Scp2 – Sterol carrier protein 2, Mus musculus [P32020] (entries 1 to 256 of 513)

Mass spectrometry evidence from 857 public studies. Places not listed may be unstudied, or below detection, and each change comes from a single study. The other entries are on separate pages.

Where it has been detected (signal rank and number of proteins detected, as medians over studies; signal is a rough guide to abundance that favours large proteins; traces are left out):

* primary hepatocytes [no. 14 of 4900 (2 studies, 6 to 21)]
* hepatocytes [no. 15 of 3900 (5 studies, 2 to 36)]
* liver [no. 32 of 4300 (100 studies, middle half 17 to 50)]
* gonadal adipose tissue [no. 50 of 6400 (1 study)]
* small intestine epithelium [no. 60 of 4200 (2 studies, 52 to 68)]
* small intestine [no. 73 of 5200 (3 studies, 72 to 430)]
* intestine [no. 100 of 6000 (4 studies, 82 to 560)]
* subcutaneous white adipose tissue [no. 120 of 6100 (3 studies, 63 to 140)]
* gonadal white adipocytes [no. 140 of 7600 (1 study)]
* epididymal white adipose tissue [no. 130 of 4800 (5 studies, 63 to 170)]
* type II pneumocytes [no. 81 of 1600 (1 study)]
* subcutaneous adipose tissue [no. 160 of 6200 (2 studies, 150 to 180)]
* kidney [no. 140 of 4600 (28 studies, middle half 98 to 240)]
* visceral adipose tissue [no. 170 of 6300 (2 studies, 140 to 210)]
* adipose tissue [no. 180 of 6500 (1 study)]
* kidney tubules [no. 190 of 6100 (2 studies, 120 to 270)]
* hepatoma cells [no. 240 of 8600 (1 study)]
* mast cells [no. 250 of 6600 (1 study)]
* liver sinusoidal endothelial cells [no. 250 of 6500 (1 study)]
* intestinal epithelial cells [no. 300 of 7300 (1 study)]
* lung fibroblasts [no. 300 of 7100 (1 study)]
* colon epithelium (Mus musculus with Citrobacter rodentium) [no. 290 of 6300 (1 study)]
* spinal cord stem cell cultures [no. 260 of 4900 (1 study)]
* astrocytes [no. 330 of 6800 (2 studies, 120 to 550)]
* macrophages [no. 300 of 5500 (2 studies, 170 to 430)]
* kidney cortex [no. 180 of 1700 (2 studies, 150 to 200)]
* abscess interface (Mus musculus with Staphylococcus aureus) [no. 200 of 2200 (1 study)]
* colon epithelial cells [no. 300 of 4700 (5 studies, 150 to 1700)]
* blood basophils [no. 270 of 3700 (1 study)]
* ear dermis [no. 200 of 2000 (1 study)]
* pelvis [no. 360 of 6100 (1 study)]
* pulmonary artery smooth muscle cells [no. 220 of 2200 (1 study)]
* forearm bone [no. 370 of 6400 (1 study)]
* jejunum [no. 330 of 4500 (4 studies, 300 to 2000)]
* left atrium [no. 370 of 5300 (2 studies, 320 to 420)]
* liver-recruited macrophages [no. 350 of 4600 (1 study)]
* splenic red pulp macrophages [no. 410 of 6400 (1 study)]
* cortical GFP-negative cells [no. 340 of 3900 (2 studies, 270 to 400)]
* brown adipose tissue [no. 330 of 3800 (12 studies, middle half 270 to 500)]
* right atrium [no. 410 of 5500 (2 studies, 310 to 520)]
* tendon [no. 340 of 3600 (1 study)]
* bone marrow neutrophils [no. 340 of 3700 (4 studies, 270 to 990)]
* IMG microglial cells [no. 500 of 7700 (2 studies, 420 to 570)]
* intestinal organoids [no. 380 of 4600 (3 studies, 250 to 710)]
* right ventricle [no. 390 of 4800 (4 studies, 290 to 2300)]
* gastric epithelial cells [no. 380 of 4400 (1 study)]
* heart [no. 330 of 3300 (36 studies, middle half 280 to 450)]
* preosteoclasts [no. 440 of 5600 (1 study)]
* alveolar macrophages [no. 370 of 4000 (1 study)]
* alveolar type 2 cells [no. 370 of 3700 (1 study)]
* lung [no. 440 of 5400 (20 studies, middle half 300 to 660)]
* back skin dermis [no. 270 of 1900 (1 study)]
* Y1 cells [no. 360 of 3400 (1 study)]
* renal proximal tubule cells [no. 280 of 2000 (1 study)]
* kidney abscess (Mus musculus with Staphylococcus aureus) [no. 290 of 2100 (1 study)]
* ovary [no. 520 of 6900 (2 studies, 440 to 610)]
* muscle-tendon junction [no. 370 of 3400 (1 study)]
* stomach [no. 550 of 7700 (3 studies, 510 to 580)]
* late 2-cell embryo [no. 470 of 5200 (2 studies, 270 to 660)]
* marginal zone B cells [no. 460 of 4900 (1 study)]
* glomerulus [no. 430 of 4200 (5 studies, 130 to 800)]
* splenic marginal zone B cells [no. 460 of 4900 (1 study)]
* large intestine [no. 570 of 7300 (1 study)]
* kidney (Mus musculus with Mouse kidney parvovirus) [no. 310 of 2100 (1 study)]
* monocytic MDSCs [no. 290 of 1900 (1 study)]
* sperm [no. 440 of 4200 (3 studies, 250 to 540)]
* left ventricle [no. 470 of 4700 (6 studies, 300 to 2500)]
* femur [no. 430 of 3700 (2 studies, 360 to 500)]
* bone marrow-derived dendritic cells (Mus musculus with Murine coronavirus) [no. 360 of 2600 (1 study)]
* calvaria [no. 500 of 4600 (1 study)]
* muscle [no. 440 of 3500 (1 study)]
* bone marrow-derived macrophages [no. 500 of 4300 (12 studies, middle half 420 to 670)]
* microglia [no. 580 of 6000 (9 studies, middle half 460 to 740)]
* inhibitory forebrain neurons [no. 470 of 3800 (1 study)]
* heart infarct border zone [no. 420 of 2900 (1 study)]
* bone marrow myeloid cells [no. 130 of 300 (1 study)]
* glomeruli [no. 770 of 9700 (1 study)]
* calvarial osteoblasts [no. 560 of 4800 (1 study)]
* kidney glomerulus [no. 760 of 8800 (1 study)]
* late 1-cell embryo [no. 620 of 5200 (2 studies, 280 to 960)]
* MII oocytes [no. 630 of 5200 (3 studies, 260 to 650)]
* soleus muscle [no. 520 of 3500 (8 studies, middle half 460 to 700)]
* brain endothelial cells [no. 570 of 4300 (5 studies, 540 to 970)]
* lineage-negative bone marrow cells [no. 560 of 4000 (1 study)]
* N9 microglia [no. 700 of 6300 (1 study)]
* full-grown oocytes [no. 500 of 3200 (2 studies, 450 to 550)]
* Th17 cells [no. 600 of 4600 (2 studies, 520 to 690)]
* activated splenocytes [no. 640 of 5000 (1 study)]
* bone marrow-derived dendritic cells [no. 480 of 2900 (2 studies, 340 to 620)]
* leukemia stem cells [no. 700 of 6100 (2 studies, 600 to 810)]
* cecal submucosal edema [no. 410 of 2100 (1 study)]
* cortical cultures [no. 600 of 4200 (1 study)]
* GT1-7 cells [no. 570 of 3700 (1 study)]
* C2C12 myotubes [no. 580 of 3800 (3 studies, 460 to 710)]
* diaphragm [no. 740 of 6100 (1 study)]
* CD4+ T cells [no. 740 of 6100 (9 studies, middle half 580 to 810)]
* hematopoietic stem cells [no. 680 of 5100 (2 studies, 400 to 950)]
* ileum [no. 380 of 1600 (3 studies, 270 to 590)]
* spleen [no. 800 of 7000 (10 studies, middle half 650 to 900)]
* skeletal muscle [no. 520 of 3000 (16 studies, middle half 440 to 880)]
* RAW264.7 cells [no. 670 of 4900 (5 studies, 250 to 900)]
* B16-F10 cells [no. 830 of 7400 (1 study)]
* cortico-hippocampal neurons [no. 610 of 3800 (1 study)]
* Hoxb8-derived macrophages [no. 710 of 5100 (2 studies, 600 to 820)]
* peritoneal macrophages [no. 830 of 6800 (1 study)]
* extensor digitorum longus muscle [no. 580 of 3400 (2 studies, 420 to 740)]
* MEF cells [no. 720 of 5100 (1 study)]
* Hoxb8-derived neutrophils [no. 630 of 3900 (1 study)]
* bone marrow [no. 530 of 2600 (5 studies, 250 to 790)]
* Purkinje cells [no. 530 of 2600 (1 study)]
* cortical astrocytes [no. 650 of 3900 (2 studies, 520 to 770)]
* neocortex [no. 750 of 5100 (1 study)]
* skin fibroblasts [no. 770 of 5400 (1 study)]
* B16 cells [no. 780 of 5600 (1 study)]
* brainstem [no. 740 of 5000 (2 studies, 500 to 980)]
* AML cells [no. 790 of 5600 (1 study)]
* gonadal white adipose tissue [no. 340 of 1000 (1 study)]
* blood myeloid cells [no. 820 of 6000 (1 study)]
* dorsal root ganglion [no. 960 of 7900 (3 studies, 340 to 1100)]
* Hoxb8-FL cells [no. 550 of 2600 (1 study)]
* bone marrow-derived macrophages (Mus musculus with Mycobacterium avium) [no. 500 of 2100 (1 study)]
* skeletal muscle fibers [no. 470 of 1800 (1 study)]
* cardiomyocytes [no. 460 of 1800 (3 studies, 370 to 870)]
* 2-cell embryo [no. 470 of 1800 (2 studies, 420 to 530)]
* Renca cells [no. 330 of 920 (1 study)]
* heart left ventricle [no. 560 of 2500 (8 studies, middle half 460 to 750)]
* cortical cultures (Mus musculus with Human alphaherpesvirus 1) [no. 710 of 4100 (1 study)]
* testis [no. 800 of 5200 (9 studies, middle half 740 to 920)]
* oocytes and preimplantation embryos [no. 570 of 2600 (1 study)]
* proximal colon [no. 870 of 5900 (1 study)]
* 1-cell embryo [no. 510 of 2000 (2 studies, 470 to 540)]
* EpH4 cells [no. 480 of 1800 (1 study)]
* bEnd.3 cells [no. 830 of 5300 (2 studies, 720 to 940)]
* cultured microglia [no. 960 of 7000 (1 study)]
* lung neutrophils [no. 720 of 4000 (2 studies, 640 to 800)]
* peritoneal exudate cells [no. 790 of 4700 (1 study)]
* Th2 cells [no. 980 of 7200 (2 studies, 920 to 1000)]
* thoracic aorta [no. 1000 of 7900 (1 study)]
* kidney medullary cells [no. 760 of 4200 (1 study)]
* flexor digitorum brevis muscle [no. 480 of 1700 (1 study)]
* RAW264.7 cells (Mus musculus with Streptococcus suis) [no. 630 of 2800 (1 study)]
* J774A.1 cells [no. 910 of 5900 (1 study)]
* skin [no. 610 of 2600 (4 studies, 380 to 950)]
* ileum (Mus musculus with Schistosoma mansoni) [no. 390 of 1100 (1 study)]
* thymus [no. 1100 of 7800 (3 studies, 800 to 1400)]
* cecum [no. 790 of 4200 (1 study)]
* embryo [no. 890 of 5400 (2 studies, 600 to 1200)]
* sciatic nerve [no. 900 of 5500 (6 studies, 360 to 1800)]
* NIH-3T3 cells [no. 830 of 4600 (8 studies, middle half 680 to 1200)]
* hematopoietic progenitor cells [no. 1000 of 6600 (1 study)]
* suprachiasmatic nucleus [no. 490 of 1500 (1 study)]
* osteoclasts [no. 740 of 3400 (1 study)]
* fibroblasts [no. 1000 of 6400 (2 studies, 770 to 1200)]
* colonic mucus [no. 490 of 1500 (1 study)]
* embryonic cerebral cortex [no. 990 of 6200 (2 studies, 780 to 1200)]
* lens [no. 700 of 3100 (2 studies, 690 to 710)]
* spermatogonia [no. 980 of 5900 (2 studies, 750 to 1200)]
* morula [no. 630 of 2400 (4 studies, 510 to 750)]
* pancreatic islets [no. 970 of 5700 (6 studies, 560 to 1500)]
* primary neurons [no. 1200 of 9200 (1 study)]
* spleen T cells [no. 740 of 3300 (1 study)]
* metaphase II oocytes [no. 520 of 1600 (1 study)]
* Paneth cells [no. 870 of 4600 (1 study)]
* bone marrow monocytes [no. 830 of 4100 (1 study)]
* embryo head [no. 1100 of 7400 (1 study)]
* forebrain [no. 900 of 4700 (2 studies, 730 to 1100)]
* immortalized bone marrow-derived macrophages [no. 870 of 4400 (5 studies, 450 to 1900)]
* cerebellum [no. 790 of 3600 (11 studies, middle half 660 to 920)]
* ventral tegmental area [no. 750 of 3200 (1 study)]
* LM3 cells [no. 1000 of 5800 (1 study)]
* LLC cells [no. 980 of 5500 (1 study)]
* thalamus [no. 1200 of 8800 (1 study)]
* granulosa cells [no. 750 of 3200 (1 study)]
* rectus femoris muscle [no. 700 of 2700 (1 study)]
* corpus callosum [no. 970 of 5100 (2 studies, 510 to 1400)]
* reprogrammed hepatocytes [no. 840 of 3800 (1 study)]
* pancreatic epithelial cells [no. 1000 of 5400 (1 study)]
* colon [no. 800 of 3400 (11 studies, middle half 590 to 1000)]
* 8-cell embryo [no. 600 of 1900 (4 studies, 410 to 720)]
* neural retina [no. 1100 of 6200 (2 studies, 900 to 1300)]
* mixed forebrain culture [no. 800 of 3300 (1 study)]
* quadriceps muscle [no. 770 of 3100 (3 studies, 690 to 1500)]
* lacrimal gland [no. 530 of 1500 (1 study)]
* BV-2 cells [no. 1100 of 6000 (5 studies, 680 to 1400)]
* spinal cord macrophages [no. 1300 of 8400 (1 study)]
* podocytes [no. 1000 of 5500 (2 studies, 670 to 1400)]
* cytotoxic T cells [no. 1100 of 6600 (5 studies, 1000 to 2100)]
* E0771 cells [no. 1100 of 6000 (1 study)]
* embryonic fibroblasts [no. 1000 of 5300 (24 studies, middle half 760 to 1400)]
* hypothalamus [no. 1000 of 5000 (8 studies, middle half 960 to 1300)]
* sublingual gland [no. 890 of 3900 (1 study)]
* pancreatic cancer cells [no. 1200 of 7100 (1 study)]
* Ba/F3 cells [no. 1000 of 4900 (3 studies, 980 to 1400)]
* spleen B cells [no. 1100 of 5900 (2 studies)]
* iKras PDAC cells [no. 1000 of 5100 (1 study)]
* mini-oocytes [no. 1100 of 6000 (1 study)]
* pericytes [no. 1000 of 5000 (1 study)]
* cortical neurons [no. 1100 of 5500 (7 studies, 620 to 1500)]
* 4-cell embryo [no. 610 of 1700 (4 studies, 410 to 810)]
* germinal vesicle oocytes [no. 900 of 3800 (2 studies, 630 to 1200)]
* T cells [no. 1000 of 5100 (4 studies, 810 to 1500)]
* hippocampal neurons [no. 1300 of 7300 (2 studies, 760 to 1800)]
* spinal cord [no. 840 of 3300 (5 studies, 360 to 1600)]
* CGR8 cells [no. 1100 of 6000 (1 study)]
* distal colon [no. 1200 of 6000 (1 study)]
* neuroblastoma tumor [no. 1400 of 8200 (2 studies, 460 to 2300)]
* cortex [no. 970 of 4200 (3 studies, 750 to 1300)]
* NCU10K cells [no. 900 of 3600 (1 study)]
* Paneth cells (Mus musculus with Salmonella enterica) [no. 1000 of 4600 (1 study)]
* retina [no. 1000 of 4500 (12 studies, middle half 870 to 1100)]
* MIN6 cells [no. 1100 of 5600 (2 studies, 440 to 1800)]
* lung tumor [no. 1100 of 5000 (2 studies)]
* colon (Mus musculus with Citrobacter rodentium) [no. 1000 of 4700 (1 study)]
* B cells [no. 1200 of 6000 (3 studies, 1100 to 1800)]
* bone marrow pro/pre-B cells [no. 1000 of 4200 (1 study)]
* mammary tumor cells [no. 810 of 2800 (2 studies, 710 to 920)]
* back skin [no. 930 of 3600 (1 study)]
* blood progenitor cells [no. 1400 of 8300 (1 study)]
* dentate gyrus [no. 1100 of 4700 (1 study)]
* intestinal crypts [no. 960 of 3800 (2 studies, 120 to 1800)]
* γδT17 cells [no. 1200 of 6100 (1 study)]
* cochlea [no. 560 of 1300 (1 study)]
* pluripotent stem cells [no. 1300 of 7000 (1 study)]
* head [no. 1200 of 5800 (1 study)]
* MutuDC cells [no. 1300 of 6400 (1 study)]
* gastrocnemius muscle [no. 880 of 3100 (6 studies, 690 to 1400)]
* peripheral nerve [no. 870 of 2900 (1 study)]
* submandibular gland [no. 990 of 3900 (1 study)]
* prostate [no. 900 of 3100 (2 studies, 710 to 1100)]
* bone marrow inflammatory monocytes [no. 1300 of 6700 (1 study)]
* preCFU-E bone marrow progenitors [no. 1100 of 4400 (1 study)]
* TtT/GF cells [no. 720 of 2000 (1 study)]
* naive CD8+ T cells [no. 1100 of 4700 (2 studies, 690 to 1600)]
* blastocyst [no. 1100 of 4400 (3 studies)]
* natural killer cells [no. 1100 of 4600 (2 studies)]
* primary myoblasts [no. 1200 of 5000 (2 studies)]
* Hoxb8 progenitor cells [no. 1200 of 4800 (1 study)]
* KPK cells [no. 1000 of 3700 (1 study)]
* cerebral cortex [no. 1200 of 5000 (13 studies, middle half 980 to 1500)]
* paw skin [no. 1400 of 6900 (2 studies, 1100 to 1700)]
* CD8+ T cells [no. 1400 of 6500 (14 studies, middle half 720 to 1900)]
* BMA3.1A7 cells [no. 1300 of 5500 (1 study)]
* activated B cells [no. 1500 of 7800 (2 studies, 1300 to 1700)]
* aorta [no. 900 of 2800 (6 studies, 500 to 1200)]
* Neuro-2a cells [no. 1400 of 6900 (3 studies, 880 to 2500)]
* brain [no. 1200 of 4700 (42 studies, middle half 900 to 1500)]
* hippocampal slice culture [no. 740 of 1800 (1 study)]
* trachea [no. 630 of 1300 (1 study)]
* C2C12 cells [no. 1400 of 6100 (2 studies, 640 to 2100)]
* cancer-associated fibroblasts [no. 1300 of 5500 (1 study)]
* frontal cortex [no. 1300 of 5400 (2 studies, 900 to 1700)]
* pancreas [no. 1500 of 7000 (3 studies, 1500 to 1800)]
* KP-1 cells [no. 1100 of 3600 (1 study)]
* spermatocytes [no. 1500 of 7000 (1 study)]
* AML12 cells [no. 1200 of 4100 (3 studies, 880 to 1300)]
* circle of Willis [no. 1200 of 4000 (1 study)]